# Phospholipids, sphingomyelins and glycerolipids in post-mortem human frontal cortex of older men without dementia

Post-mortem frontal cortex from older men without dementia was briefly digested with collagenase, and the low-speed tissue pellet was taken for lipid analysis. Lipid extracts were derivatized so that aminophospholipids and plasmalogens could be measured, and were then analysed by direct-infusion high-resolution mass spectrometry in positive mode.

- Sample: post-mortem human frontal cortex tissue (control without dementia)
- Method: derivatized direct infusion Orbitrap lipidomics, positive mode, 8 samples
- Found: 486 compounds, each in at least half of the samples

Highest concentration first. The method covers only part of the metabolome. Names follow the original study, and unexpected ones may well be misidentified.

1. PC 34:1
2. PC 32:0
3. PS 36:1
4. PC 36:1
5. PE 40:6
6. SM 36:1;O2
7. PS 40:6
8. LPE 18:1
9. PE 38:4
10. SM 42:2;O2
11. PC 34:0
12. LPE 22:4
13. LPS O-18:2
14. PC 36:2
15. PC 38:4
16. PC 32:1
17. LPE 22:6
18. PC 36:4
19. PE 40:4
20. LPS O-22:5
21. SM 38:1;O2
22. LPE 20:4
23. PE 36:1
24. PS 40:4
25. PS 36:2
26. PE 36:2
27. PE 38:6
28. PC 34:2
29. LPE 20:1
30. LPS O-20:5
31. PE 34:1
32. PC 38:6
33. PC O-42:8
34. PC 30:0
35. PE P-36:2
36. PS P-38:6
37. PE 40:5
38. PE 38:5
39. SM 36:2;O2
40. PC 40:6
41. LPE 16:0
42. PC 38:5
43. PS 38:1
44. PC O-34:1
45. PS 40:5
46. PC 36:3
47. LPS O-20:2
48. PS 38:4
49. PS 38:2
50. SM 44:2;O2
51. SM 34:1;O2
52. PS O-40:6
53. LPE 22:3
54. PE P-34:1
55. PS 38:3
56. PE 38:3
57. PE P-38:4
58. PC 35:1
59. LPS 22:1
60. PE 40:7
61. SM 42:1;O2
62. PE P-40:6
63. LPC 16:0
64. PS 39:5
65. LPS O-16:1
66. PS 40:3
67. PC 33:1
68. LPE 22:5
69. PE P-40:4
70. LPS O-22:4
71. PC 38:3
72. LPC 18:1
73. PE 36:4
74. PE O-38:4
75. LPE 18:0
76. PE O-40:4
77. LPE 20:3
78. LPS P-22:2
79. PS P-36:4
80. PC 33:0
81. PC 40:4
82. PE P-40:5
83. PE O-40:6
84. PS 34:1
85. LPS O-22:6
86. LPE 20:2
87. PC 38:2
88. PE P-36:1
89. PS O-37:0
90. PS O-37:4
91. PS P-39:4
92. PS 42:4
93. PE P-38:5
94. PC 31:0
95. PC 40:7
96. PC O-40:1
97. PS P-39:5
98. PS P-38:5
99. PS P-37:2
100. SM 40:1;O2
101. LPS P-20:4
102. LPS O-20:4
103. PE O-38:6
104. PE P-38:2
105. SM 43:1;O2
106. PE 38:2
107. SM 42:3;O2
108. MG 18:0
109. SM 41:1;O2
110. PC 38:1
111. PS O-38:4
112. PC O-40:2
113. LPC 18:0
114. PS 37:3
115. SM 41:2;O2
116. PC O-32:0
117. PS P-39:6
118. PC 44:2
119. LPS O-20:3
120. PE 36:3
121. TG 54:3
122. MG 22:1
123. DG 38:4
124. PC O-34:0
125. PS P-38:4
126. PS O-40:7
127. PE O-40:5
128. LPE 22:2
129. PE 34:2
130. PE P-39:5
131. PC 40:5
132. PS 37:2
133. PS 39:6
134. LPE 22:1
135. PE P-37:5
136. PE P-38:6
137. PS 39:4
138. PE 38:1
139. PS P-35:1
140. PS 39:3
141. SM 40:2;O2
142. PS 40:2
143. PE O-36:1
144. PE 34:0
145. PC 35:2
146. MG 18:1
147. PS O-39:4
148. TG 52:2
149. PS P-36:6
150. SM 38:2;O2
151. LPC 15:0
152. PC O-36:2
153. PE P-40:7
154. PE O-34:1
155. PE P-39:4
156. PS O-37:6
157. PE P-37:2
158. PS 39:2
159. PS O-40:4
160. TG 54:4
161. PE P-35:1
162. PE O-38:5
163. PE P-38:3
164. PE O-36:2
165. PC O-36:1
166. DG 34:1
167. PE O-36:4
168. MG O-26:5
169. PC 32:2
170. PC O-42:2
171. PE 44:10
172. PS O-38:6
173. PS 37:4
174. PC 36:5
175. PS P-36:5
176. MG O-18:4
177. LPS P-18:4
178. PE 39:6
179. LPC O-17:0 — seen in 7 of 8
180. PE 40:3
181. PE P-39:6
182. SM 37:1;O2
183. PC P-37:1
184. PC 46:2
185. PC O-32:1
186. PC O-41:2
187. LPS O-22:3 — seen in 5 of 8
188. LPE 16:1
189. LPS 18:0
190. PE 42:7
191. PS 38:5
192. LPS O-22:2
193. MG O-18:3
194. PC 42:2
195. PS 37:1
196. MG 20:1
197. LPS P-20:2
198. PS 42:5
199. TG 52:3
200. PE P-38:1
201. TG 54:5
202. SM 44:3;O2
203. PS O-39:5
204. PE P-35:3
205. SM 35:1;O2
206. PC O-41:1
207. PS O-38:0
208. PC O-38:1
209. PS 35:1
210. PC 36:0 — seen in 7 of 8
211. PE 32:1
212. PC P-37:0
213. PC 42:1
214. PE P-34:0
215. LPS P-24:1 — seen in 7 of 8
216. TG 50:2
217. PE P-37:3
218. PS O-37:5
219. TG 50:1
220. PS O-39:0 — seen in 7 of 8
221. PE 35:1
222. PE O-38:2
223. PE P-36:4
224. PE O-40:7
225. DG 36:1
226. PE 42:4
227. PS P-37:1
228. PS O-41:7 — seen in 7 of 8
229. SM 44:1;O2
230. PE P-41:6
231. PE 42:5
232. PS P-36:3
233. PS 40:7
234. LPS 22:2
235. PE 32:0
236. PC 37:1
237. PC 37:4
238. PS P-37:4
239. PE P-40:3
240. MG 17:1
241. PE P-39:3
242. LPS P-24:2
243. PS 30:3
244. PE O-38:3
245. PS 37:5
246. PE P-34:2
247. PE 42:6
248. TG 48:1
249. PC 30:1
250. PE 39:4
251. PE P-41:4
252. PE P-35:2
253. LPS P-20:5
254. PE P-37:4
255. PC 35:0
256. PE P-40:2 — seen in 7 of 8
257. PC O-36:4
258. PE P-42:5
259. PS P-37:5 — seen in 7 of 8
260. PC 37:2
261. LPE 18:2
262. PE P-37:1
263. MG O-18:1
264. PE 37:4
265. PS O-40:5
266. LPS O-24:1
267. PS P-39:3
268. TG 48:2
269. PE O-38:1
270. PC O-38:4
271. PE P-36:3
272. DG O-33:2
273. LPS 20:1
274. DG 38:5
275. DG 36:2
276. PE 35:2
277. PS 36:5 — seen in 7 of 8
278. PE 42:8
279. PS 42:6
280. PE 36:5
281. TG 48:0
282. PE 40:2
283. MG 17:0
284. TG 54:2
285. TG 52:1
286. PS P-35:2 — seen in 7 of 8
287. PE P-41:5
288. LPS P-20:3 — seen in 7 of 8
289. TG 52:4
290. TG 46:1
291. PS P-39:2 — seen in 5 of 8
292. PC P-34:1 — seen in 7 of 8
293. PC 31:1
294. LPE 17:1
295. PC O-34:2 — seen in 6 of 8
296. PS 42:3 — seen in 6 of 8
297. DG O-33:4
298. DG 36:4
299. PE 41:6
300. MG 18:2
301. PC 40:1
302. LPS P-22:1 — seen in 6 of 8
303. DG 40:6
304. MG 22:2
305. PC 44:1
306. SM 32:1;O2
307. LPE 15:0
308. PS P-37:3 — seen in 5 of 8
309. TG 47:1
310. LPC 20:4
311. DG 38:3
312. MG 20:2
313. TG 58:8
314. LPS O-22:1 — seen in 7 of 8
315. TG 50:3
316. PE 44:9
317. PS 41:6 — seen in 7 of 8
318. TG 56:6
319. PE P-39:2 — seen in 7 of 8
320. TG 56:5
321. PE P-37:6
322. TG 60:10
323. PC 40:2
324. PC P-33:2
325. PE 42:10
326. DG O-29:1
327. PE O-36:3
328. TG 65:0
329. PC O-38:5
330. PE 37:2
331. TG P-42:4
332. TG 49:1
333. PE 38:0
334. TG 56:7
335. TG 54:6
336. PS P-38:7 — seen in 4 of 8
337. LPE 20:0
338. PC 40:3
339. TG 46:0
340. PS 43:6 — seen in 7 of 8
341. DG O-34:1
342. TG 49:2
343. PS 44:10 — seen in 5 of 8
344. LPE O-18:1
345. PE P-32:1
346. SM 33:1;O2
347. PS O-28:1 — seen in 6 of 8
348. PE P-33:2 — seen in 7 of 8
349. PE P-42:4 — seen in 7 of 8
350. DG O-33:3
351. DG P-42:3 — seen in 7 of 8
352. PE 44:12
353. PS O-36:1 — seen in 5 of 8
354. PE O-40:3
355. PE O-34:0
356. PE 39:5
357. PC O-42:3 — seen in 7 of 8
358. DG O-38:1 — seen in 6 of 8
359. SM 39:1;O2
360. PC 28:0
361. PE 38:7
362. MG 22:5
363. PE 40:8
364. LPE P-18:0
365. DG O-28:1
366. PC 40:8 — seen in 7 of 8
367. PC P-36:2 — seen in 6 of 8
368. SM 34:2;O2
369. LPS O-17:1 — seen in 5 of 8
370. TG 47:0
371. DG 32:0
372. LPS P-22:3 — seen in 6 of 8
373. PC 42:7 — seen in 7 of 8
374. PE P-32:0
375. PS O-35:4 — seen in 5 of 8
376. TG 50:0
377. PS O-38:5 — seen in 4 of 8
378. TG 46:2 — seen in 7 of 8
379. DG 34:0
380. TG 51:2
381. MG 18:3
382. DG 40:4
383. PC 43:2 — seen in 6 of 8
384. TG P-45:5
385. PC P-33:0
386. LPE 17:0
387. MG O-24:2 — seen in 7 of 8
388. DG O-32:4
389. DG P-45:6
390. TG P-42:0 — seen in 6 of 8
391. DG 32:3
392. PE O-40:2 — seen in 6 of 8
393. LPE 20:5
394. DG O-32:1
395. PC P-32:0 — seen in 7 of 8
396. LPC 20:1 — seen in 7 of 8
397. PS 41:4 — seen in 4 of 8
398. TG P-44:1
399. DG 32:1
400. DG O-37:1 — seen in 7 of 8
401. LPS O-18:3 — seen in 7 of 8
402. PE 39:3 — seen in 7 of 8
403. PC 39:6 — seen in 7 of 8
404. TG P-42:1
405. LPC 22:6 — seen in 6 of 8
406. TG 56:4
407. PE 37:1
408. LPE 14:0
409. PC 33:2
410. TG 52:0
411. DG 38:1
412. DG 36:3
413. PC P-40:2
414. PC 37:3
415. LPE O-18:0
416. PC O-40:4 — seen in 7 of 8
417. DG O-36:1 — seen in 6 of 8
418. TG 51:1 — seen in 7 of 8
419. PC 35:4 — seen in 6 of 8
420. DG 38:2
421. TG 54:1
422. PC 45:2 — seen in 4 of 8
423. PC O-42:1 — seen in 6 of 8
424. PC O-33:1 — seen in 6 of 8
425. PC 42:10 — seen in 6 of 8
426. PE O-34:2 — seen in 7 of 8
427. PE P-42:6 — seen in 5 of 8
428. TG 56:2
429. TG 58:9
430. TG 58:7
431. TG 56:8
432. DG 40:5
433. DG P-40:1 — seen in 6 of 8
434. PC 37:6 — seen in 6 of 8
435. MG O-20:1 — seen in 5 of 8
436. TG P-62:5 — seen in 7 of 8
437. DG 36:0
438. LPE O-16:0
439. PC 29:0 — seen in 6 of 8
440. DG O-35:1 — seen in 7 of 8
441. PE 42:3 — seen in 6 of 8
442. TG P-61:5 — seen in 6 of 8
443. PE 41:5 — seen in 7 of 8
444. DG 38:6
445. TG 53:2 — seen in 6 of 8
446. PE 44:8 — seen in 7 of 8
447. PE 41:4
448. TG 60:11
449. PE 39:0 — seen in 6 of 8
450. TG 52:5
451. PE 36:0
452. PE O-42:4 — seen in 6 of 8
453. PE 40:1 — seen in 6 of 8
454. PE O-42:5 — seen in 7 of 8
455. PC 29:1 — seen in 5 of 8
456. MG 22:3 — seen in 6 of 8
457. PE P-35:0 — seen in 6 of 8
458. PE O-35:1 — seen in 4 of 8
459. DG O-31:1
460. PC O-30:0 — seen in 5 of 8
461. DG O-31:2
462. PE 41:7 — seen in 6 of 8
463. DG 35:1
464. DG 30:0
465. PE 34:3 — seen in 6 of 8
466. TG 54:7 — seen in 4 of 8
467. LPE O-18:2 — seen in 6 of 8
468. TG 62:12 — seen in 6 of 8
469. DG P-40:6 — seen in 6 of 8
470. PC O-38:6 — seen in 4 of 8
471. DG 33:1
472. DG O-30:1
473. TG 60:9
474. PE O-42:6 — seen in 5 of 8
475. TG P-59:4 — seen in 4 of 8
476. MG 20:4 — seen in 5 of 8
477. DG 40:3 — seen in 7 of 8
478. TG 58:6 — seen in 7 of 8
479. DG O-33:1 — seen in 7 of 8
480. DG 37:4 — seen in 7 of 8
481. TG 60:12
482. DG 33:0 — seen in 7 of 8
483. PE P-35:5 — seen in 4 of 8
484. LPE P-16:0 — seen in 4 of 8
485. DG P-38:4 — seen in 4 of 8
486. DG 42:4 — seen in 4 of 8

The list opens with phosphatidylcholines 34:1 and 32:0, followed by PS 36:1, PC 36:1, PE 40:6, SM 36:1;O2 and PS 40:6. Brain membranes typically carry stearoyl-oleoyl phosphatidylserine and docosahexaenoic acid-containing PE and PS. Identifications are sum compositions from direct infusion, so isomers are not resolved.